Title: APZ42_018876, Trypsin in Daphnia magna

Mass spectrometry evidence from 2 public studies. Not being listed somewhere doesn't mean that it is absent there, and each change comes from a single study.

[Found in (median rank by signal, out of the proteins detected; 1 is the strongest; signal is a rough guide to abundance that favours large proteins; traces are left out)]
  gut; #17 of 5000 (1 study)
  whole body; #29 of 4400 (1 study)
  whole organism; #220 of 2300 (1 study)